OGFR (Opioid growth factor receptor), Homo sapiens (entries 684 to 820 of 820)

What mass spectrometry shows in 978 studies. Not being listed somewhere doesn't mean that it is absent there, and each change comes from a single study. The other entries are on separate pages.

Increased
- human NCI-H1944 lung adenocarcinoma cells | IFN-γ (24 h) vs no IFN-γ, both with negative control siRNA | 1.7-fold (n=3)
- human NCI-H1944 lung adenocarcinoma cells | IFN-γ (48 h) vs no IFN-γ, both with negative control siRNA | 2-fold (n=3)
- human NCI-H1944 lung adenocarcinoma cells | IFN-γ (24 h) vs no IFN-γ, both with PTP4A1 siRNA | 1.6-fold (n=3)
- human NCI-H1944 lung adenocarcinoma cells | IFN-γ (48 h) vs no IFN-γ, both with PTP4A1 siRNA | 1.7-fold (n=3)
- human neuroblastoma cells | CREB knockdown vs control | 2-fold (n=3)
- human PANC-1 pancreatic cancer cells | P3H1 siRNA vs control siRNA | 3.8-fold (n=3)
- human PaTu-8902 pancreatic cancer cells | 500 nM brequinar (7 days) vs DMSO | 1.5-fold (n=3)
- human PaTu-8902 pancreatic cancer cells | 5 uM brequinar (7 days) vs DMSO | 2.2-fold (n=3)
- in vitro differentiated human SGBS adipocytes | rosiglitazone vs DMSO (4 days) | 1.7-fold (n=4)
- in vitro differentiated human SGBS adipocytes | rosiglitazone vs DMSO (8 days) | 1.9-fold (n=3)
- human SKOV3-IP1 ovarian cancer cells | 500 nM decitabine vs untreated | 2-fold (n=3)
- human SNU-C5 colorectal cancer cells | IFNγ priming vs no priming, both infected with EPEC-0 for 2 h | 1.6-fold (n=2)
- human SNU-C5 colorectal cancer cells | IFNγ priming vs no priming, both infected with EPEC-1 for 2 h | 1.7-fold (n=2)
- PMA-differentiated human THP-1 macrophages | heat-inactivated MVA (12 h) vs mock-infected (12 h) | 1.3-fold (n=2)
- PMA-differentiated human THP-1 macrophages | M1-like polarization (IFN-gamma + LPS) vs M0 macrophages | 1.5-fold (n=3)
- human TOV-112D ovarian cancer cells treated with transfection reagent | tRNALeu(TAA) transfection vs no tRNA, both with 100 nM camptothecin | 2-fold (n=3)

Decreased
- human 22Rv1 prostate cancer cells vs human RWPE-1 benign prostate epithelial cells | 22Rv1 prostate cancer cells vs benign RWPE-1 cells, both in MEM | 1.8-fold (n=3)
- human A1847 ovarian cancer cells | dBET6-resistant vs parental | 2.6-fold (n=4)
- human ASC/TERT1 adipose-derived mesenchymal stem cells carrying a control shRNA vector | osteogenic induction for 14 days vs growth medium (day 0), control shRNA cells | 1.6-fold (n=3)
- primary B cells isolated from human peripheral blood and cultured | EBV infection (14 days) vs uninfected | 1.3-fold (n=3)
- primary B cells isolated from human peripheral blood and cultured | EBV infection (28 days) vs uninfected | 1.8-fold (n=3)
- human C3A hepatocellular carcinoma cells | 3D culture vs 2D culture | 1.5-fold (n=3)
- human FreeStyle 293-F (HEK293) suspension cells | AAV5 triple transfection (72 h) vs mock transfection | 2.9-fold (n=3)
- human HEK293 cells | ATP5F1B knockout vs wild type | 1.6-fold (n=3)
- human HEK293T cells | cysteine-free medium vs complete medium (24 h) | 1.5-fold (n=4)
- human HEK293T cells | MG132 vs DMSO in cysteine-free medium | 1.8-fold (n=4)
- immature hepatocytes (day 16 of differentiation) derived from human embryonic stem cells | HNF4A DNA-binding domain deletion vs wild type, at day 16 | 1.6-fold (n=4)
- human HMC3 microglial cells | narciclasine (24 h) vs DMSO | 1.7-fold (n=3)
- proliferative early-passage human IMR90 lung fibroblasts | DMAG-17 (3 days) vs untreated | 3-fold (n=3)
- NP-40-soluble proteins of human K562 cells | heat shock (0 h recovery) vs mock shock | 1.8-fold (n=3)
- NP-40-soluble proteins of human K562 cells | heat shock (1 h recovery) vs mock shock | 1.4-fold (n=3)
- NP-40-soluble proteins of human K562 cells | heat shock (2 h recovery) vs mock shock | 1.4-fold (n=3)
- NP-40-soluble proteins of human K562 cells | heat shock (3 h recovery) vs mock shock | 1.4-fold (n=3)
- human LNCaP prostate cancer cells vs human RWPE-1 benign prostate epithelial cells | LNCaP prostate cancer cells vs benign RWPE-1 cells, both in MEM | 1.9-fold (n=3)
- human MCF7 breast cancer cells | long-term estrogen deprivation vs parental regular medium | 1.5-fold (n=3)
- human MDA-MB-435 cells | CPYPP (10 µM, 24 h) vs untreated | 2.3-fold (n=2)
- primary human myotubes differentiated in culture from skeletal muscle myoblasts in serum-free medium | IGF1 supplementation vs none, day 3 of differentiation | 1.8-fold (n=4)
- primary human myotubes differentiated in culture from skeletal muscle myoblasts in serum-free medium | IGF1 supplementation vs none, day 5 of differentiation | 2.2-fold (n=4)
- primary human myotubes differentiated in culture from skeletal muscle myoblasts in serum-free medium | IGF1 supplementation vs none, day 8 of differentiation | 2.8-fold (n=4)
- primary human myotubes differentiated in culture from skeletal muscle myoblasts in serum-free medium | day 10 vs day 1 of differentiation, with IGF1 | 4.4-fold (n=4)
- human ReNcell neural stem cells differentiated into neurons | day 18 vs day 0 of neuronal induction, 3D culture | 1.4-fold (n=2)
- in vitro differentiated human SGBS adipocytes | 10 µM TBBPA vs DMSO (8 days) | 1.5-fold (n=4)
- human SH-SY5Y neuroblastoma cells | retinoic acid in 10% FBS for 6 days vs undifferentiated | 1.7-fold (n=3)
- culture supernatant of human THP-1 cells | TNF plus cycloheximide (4 h) vs before treatment | 2.9-fold (n=4)
- culture supernatant of human THP-1 cells | TNF plus cycloheximide (24 h) vs before treatment | 4.8-fold (n=4)
- tissue-engineered human veins | reconditioning with whole blood vs decellularized | 1.8-fold (n=15)

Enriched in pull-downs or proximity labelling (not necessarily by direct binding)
- immunoprecipitates from human HCT116 cells | anti-HUWE1 pull-down vs IgG control, in parental cells | 2.4-fold (n=3)
- immunoprecipitates from human HCT116 cells | anti-HUWE1 pull-down vs IgG control, in HUWE1-WT cells | 2.4-fold (n=3)
- immunoprecipitates from parental human HCT116 cells | HUWE1 pull-down vs IgG control, parental cells | quantified only in Parental HUWE1 IP (n=3)
- immunoprecipitates from human HCT116 cells with the wild-type HUWE1 cysteine re-introduced at the endogenous locus | HUWE1 pull-down vs IgG control, HUWE1-WT cells | quantified only in WT HUWE1 IP (n=3)
- streptavidin pull-downs of biotinylated proteins from human HEK293T cells transiently expressing APEX2 fusion proteins | GPER1-APEX2 proximity labelling vs APEX2-NES control | 2.8-fold (n=3)
- KMT2A-rearranged B-cell precursor acute lymphoblastic leukemia patient-derived xenograft cells isolated from spleens of NSG mice | surface biotinylation pull-down vs non-biotinylated control | quantified only in Biotinylated (n=11)
- anti-FLAG pull-downs from human SW620 colon cancer cells | Flag-Tet2CD pull-down vs empty vector pull-down | quantified only in SW620 Tet2CD (n=3, technical repeats)
- anti-GFP pull-downs from human U2OS cells | GFP-VPS4a pull-down vs GFP control pull-down | quantified only in VPS4a bait (n=3)

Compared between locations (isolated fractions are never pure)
- Homo sapiens | primary adipocytes vs stromal vascular fraction | 1.8-fold lower (n=7)
- Homo sapiens CD4+ T cells | nucleus vs cytosol, resting cells | 3.7-fold lower (n=3)
- Homo sapiens CD4+ T cells | membrane/organelle fraction vs cytosol, resting cells | 2.6-fold lower (n=3)
- Homo sapiens foreskin fibroblasts | nuclear vs cytoplasmic fraction, mock-infected | 5-fold lower (n=3)
- Homo sapiens | HT-29 cells vs iPSCs | 2.9-fold higher (n=3)
- Homo sapiens | HUVECs vs iPSCs | 3.4-fold higher (n=3)
- Homo sapiens | KURAMOCHI vs NIHOVCAR3 cells | 1.5-fold higher (n=6)
- Homo sapiens | MCF-7 vs HEK293 cells | 2.6-fold higher (n=3)
- extracellular vesicles from human MDA-MB-231 breast cancer cells | MoVes vs small EVs | 1.6-fold lower (n=3)
- Homo sapiens | monocytes vs CD8+ T cells | 2.3-fold higher (n=4)
- human neural stem cells | nucleus vs cytosol | 1.6-fold lower (n=4)
- Homo sapiens | RKO cells vs iPSCs | 1.9-fold higher (n=3)
- Homo sapiens | whole adipose tissue vs stromal vascular fraction | 3.1-fold lower (n=7)

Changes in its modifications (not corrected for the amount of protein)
- S315 phosphorylation (Q9NZT2): human MM.1S multiple myeloma cells | z-VAD-FMK added to carfilzomib vs carfilzomib alone | 1.6-fold lower (n=3)
- S315 phosphorylation (Q9NZT2): human OVCAR5 ovarian cancer cells | cisplatin for 24 h vs untreated, V5 control cells | 3-fold higher (n=4)
- S315 phosphorylation (Q9NZT2): human retinal pigment epithelial cells | okadaic acid vs untreated | 1.3-fold lower (n=3)
- S315 phosphorylation (Q9NZT2): human RPE1 epithelial cells | DYRK1B-SFB overexpression (doxycycline, 36 h) vs DYRK1B control line | 1.5-fold lower (n=2)
- S315 phosphorylation (Q9NZT2): differentiated human SGBS adipocytes at day 12 | 2 µM rosiglitazone vs solvent control | 3.6-fold higher (n=4)
- S315 phosphorylation (Q9NZT2): human pluripotent stem cells differentiating into cerebral organoids | 4 days vs 0 min of differentiation | 1.5-fold higher (n=4)
- S315 phosphorylation (Q9NZT2): human pluripotent stem cells differentiating into cerebral organoids | 8 days vs 0 min of differentiation | 2.3-fold higher (n=4)
- S315 phosphorylation (Q9NZT2): human U251 glioblastoma cells | 10 µM ALGERNON (72 h) vs untreated | 2.5-fold lower (n=4)
- S349 phosphorylation (Q9NZT2): human foreskin fibroblast HFF-1 cells | monkeypox virus infection (24 h) vs mock | 2-fold higher (n=5)
- S349 phosphorylation (Q9NZT2): human Jurkat T cells | activation for 6 h vs unstimulated | 1.7-fold lower (n=3)
- S349 phosphorylation (Q9NZT2): human Jurkat T cells | activation for 18 h vs unstimulated | 1.7-fold lower (n=3)
- S349 phosphorylation (Q9NZT2): human retinal pigment epithelial cells | okadaic acid vs untreated | 1.7-fold higher (n=3)
- S361 phosphorylation (Q9NZT2): human OVCAR5 ovarian cancer cells | cisplatin for 24 h vs untreated, V5 control cells | 6.1-fold higher (n=4)
- S361 phosphorylation (Q9NZT2): human OVCAR5 ovarian cancer cells | cisplatin for 24 h vs untreated, V5-CT45 cells | 5.3-fold higher (n=4)
- S361 phosphorylation (Q9NZT2): human U2OS osteosarcoma cells | ionizing irradiation vs untreated, urea lysis | 4.3-fold higher (n=3)
- S378 phosphorylation (Q9NZT2): human 59M ovarian cancer cells | CT45 siRNA vs control siRNA, untreated | 1.9-fold lower (n=4)
- S378 phosphorylation (Q9NZT2): human OVCAR5 ovarian cancer cells | cisplatin for 24 h vs untreated, V5 control cells | 2-fold higher (n=4)
- S378 phosphorylation (Q9NZT2): human OVCAR5 ovarian cancer cells | cisplatin for 24 h vs untreated, V5-CT45 cells | 2-fold higher (n=4)
- S378 phosphorylation (Q9NZT2): differentiated human SGBS adipocytes at day 12 | 2 µM rosiglitazone vs solvent control | 3.3-fold higher (n=4)
- S378 phosphorylation (Q9NZT2): differentiated human SGBS adipocytes at day 12 vs human SGBS preadipocytes | differentiated adipocytes (solvent) vs preadipocytes | 1.5-fold lower (n=4)
- S403 phosphorylation (Q9NZT2): human BL-2 Burkitt lymphoma cells | 30 min anti-IgM stimulation vs unstimulated, both with DMSO solvent | 2.3-fold higher (n=2)
- S403 phosphorylation (Q9NZT2): human DLD-1 cells | 10% serum (10 min) vs untreated | 17-fold higher (n=4)
- S403 phosphorylation (Q9NZT2): human ML-1 cells | 10% serum (10 min) vs untreated | 6.2-fold higher (n=4)
- S403 phosphorylation (Q9NZT2): human retinal pigment epithelial cells | USP7 inhibitor (2 h) vs untreated | 1.6-fold higher (n=3)
- S403 phosphorylation (Q9NZT2): human retinal pigment epithelial cells | USP7 inhibitor (4 h) vs untreated | 1.9-fold higher (n=2)
- S403 phosphorylation (Q9NZT2): human retinal pigment epithelial cells | okadaic acid vs untreated | 2-fold higher (n=3)
- S420 phosphorylation (Q9NZT2): human U2OS osteosarcoma cells | ionizing irradiation vs untreated, RNA-Bee lysis | 10-fold higher (n=3)
- S484 phosphorylation (Q9NZT2): human 59M ovarian cancer cells | CT45 siRNA vs control siRNA, untreated | 1.5-fold lower (n=4)
- S484 phosphorylation (Q9NZT2): human HMEC-1 microvascular endothelial cells | calcium ionophore-derived EVs (30 min) vs PBS | 2.5-fold lower (n=3)
- S484 phosphorylation (Q9NZT2): differentiated human SGBS adipocytes at day 12 | 2 µM rosiglitazone vs solvent control | quantified only in rosiglitazone (n=4)
- S517 phosphorylation (Q9NZT2): human OVCAR5 ovarian cancer cells | cisplatin for 24 h vs untreated, V5 control cells | 2.8-fold higher (n=4)
- S517 phosphorylation (Q9NZT2): human OVCAR5 ovarian cancer cells | cisplatin for 24 h vs untreated, V5-CT45 cells | 3.2-fold higher (n=4)
- S525 phosphorylation (Q9NZT2): human OVCAR5 ovarian cancer cells | cisplatin for 24 h vs untreated, V5 control cells | quantified only in V5 cisplatin 24h (n=4)
- S525 phosphorylation (Q9NZT2): human OVCAR5 ovarian cancer cells | cisplatin for 24 h vs untreated, V5-CT45 cells | quantified only in CT45 cisplatin 24h (n=4)
- S525 phosphorylation (Q9NZT2): human skin-derived mast cells cultured from skin | SCF (8 min) vs untreated | quantified only in SCF 8 min (n=3)
- S525 phosphorylation (Q9NZT2): human skin-derived mast cells cultured from foreskin tissue | SCF (8 min) vs untreated | quantified only in SCF 8 min (n=3)
- S525 phosphorylation (Q9NZT2): human U251 glioblastoma cells | 10 µM ALGERNON (72 h) vs untreated | 2.9-fold lower (n=4)
- S537 phosphorylation (Q9NZT2): human OVCAR5 ovarian cancer cells | cisplatin for 24 h vs untreated, V5-CT45 cells | 1.6-fold higher (n=4)
- S537 phosphorylation (Q9NZT2): human RPE1 epithelial cells | DYRK1B-SFB overexpression (doxycycline, 36 h) vs DYRK1B control line | 1.3-fold higher (n=2)
- S537 phosphorylation (Q9NZT2): human RPE-1 retinal pigment epithelial cells | kinase-dead DYRK1A(K188R)-SFB vs wild-type DYRK1A-SFB overexpression | 2.3-fold higher (n=4)
- S537 phosphorylation (Q9NZT2): human SU-DHL-4 cells | additional 10% serum (10 min) vs untreated | 1.7-fold higher (n=4)
- S537 phosphorylation (Q9NZT2): human U251 glioblastoma cells | 10 µM ALGERNON (72 h) vs untreated | 1.8-fold lower (n=4)
- S54 phosphorylation (Q9NZT2): human BL-2 Burkitt lymphoma cells | 30 min anti-IgM stimulation vs unstimulated, both with DMSO solvent | 1.5-fold higher (n=2)
- S54 phosphorylation (Q9NZT2): human retinal pigment epithelial cells | okadaic acid vs untreated | 1.6-fold higher (n=3)
- S557 phosphorylation (Q9NZT2): human SU-DHL-4 cells | additional 10% serum (10 min) vs untreated | 1.7-fold higher (n=4)
- S577 phosphorylation (Q9NZT2): human OVCAR5 ovarian cancer cells | cisplatin for 24 h vs untreated, V5 control cells | 7-fold higher (n=4)
- S577 phosphorylation (Q9NZT2): human OVCAR5 ovarian cancer cells | cisplatin for 24 h vs untreated, V5-CT45 cells | 7.6-fold higher (n=4)
- S577 phosphorylation (Q9NZT2): human skin-derived mast cells cultured from skin | SCF (8 min) vs untreated | 2.4-fold higher (n=3)
- S577 phosphorylation (Q9NZT2): human skin-derived mast cells cultured from foreskin tissue | SCF (8 min) vs untreated | 2.4-fold higher (n=3)
- S577 phosphorylation (Q9NZT2): human U251 glioblastoma cells | 10 µM ALGERNON (72 h) vs untreated | 5.2-fold lower (n=4)
- S585 phosphorylation (Q9NZT2): human BT-474 cells | 10% serum (10 min) vs untreated | 1.5-fold higher (n=4)
- S585 phosphorylation (Q9NZT2): human DLD-1 cells | 10% serum (10 min) vs untreated | 1.7-fold higher (n=4)
- S585 phosphorylation (Q9NZT2): human HaCaT cells | 10% serum (10 min) vs untreated | 1.6-fold higher (n=4)
- S585 phosphorylation (Q9NZT2): human ML-1 cells | 10% serum (10 min) vs untreated | 1.7-fold higher (n=4)
- S585 phosphorylation (Q9NZT2): human OVCAR5 ovarian cancer cells | cisplatin for 24 h vs untreated, V5 control cells | 2.8-fold higher (n=4)
- S585 phosphorylation (Q9NZT2): human OVCAR5 ovarian cancer cells | cisplatin for 24 h vs untreated, V5-CT45 cells | 4.6-fold higher (n=4)
- S585 phosphorylation (Q9NZT2): human RPE1 epithelial cells | DYRK1B-SFB overexpression (doxycycline, 36 h) vs DYRK1B control line | 1.4-fold higher (n=2)
- S585 phosphorylation (Q9NZT2): human U251 glioblastoma cells | 10 µM ALGERNON (72 h) vs untreated | 3.1-fold lower (n=4)
- S597 phosphorylation (Q9NZT2): human OVCAR5 ovarian cancer cells | cisplatin for 24 h vs untreated, V5 control cells | 2.3-fold higher (n=4)
- S597 phosphorylation (Q9NZT2): human OVCAR5 ovarian cancer cells | cisplatin for 24 h vs untreated, V5-CT45 cells | 2.3-fold higher (n=4)
- S597 phosphorylation (Q9NZT2): human SU-DHL-4 cells | additional 10% serum (10 min) vs untreated | 1.6-fold higher (n=4)
- S597 phosphorylation (Q9NZT2): human U251 glioblastoma cells | 10 µM ALGERNON (72 h) vs untreated | 3.1-fold lower (n=4)
- S617 phosphorylation (Q9NZT2): human SU-DHL-4 cells | additional 10% serum (10 min) vs untreated | 1.7-fold higher (n=4)
- S645 phosphorylation (Q9NZT2): human BT-474 cells | 10% serum (10 min) vs untreated | 1.5-fold higher (n=4)
- S645 phosphorylation (Q9NZT2): human DLD-1 cells | 10% serum (10 min) vs untreated | 1.7-fold higher (n=4)
- S645 phosphorylation (Q9NZT2): human HaCaT cells | 10% serum (10 min) vs untreated | 1.6-fold higher (n=4)
- S645 phosphorylation (Q9NZT2): human ML-1 cells | 10% serum (10 min) vs untreated | 1.7-fold higher (n=4)
- T521 phosphorylation (Q9NZT2): human U251 glioblastoma cells | 10 µM ALGERNON (72 h) vs untreated | 3.1-fold lower (n=4)
- T581 phosphorylation (Q9NZT2): human OVCAR5 ovarian cancer cells | cisplatin for 24 h vs untreated, V5 control cells | 5.7-fold higher (n=4)
- T581 phosphorylation (Q9NZT2): human U251 glioblastoma cells | 10 µM ALGERNON (72 h) vs untreated | 3.1-fold lower (n=4)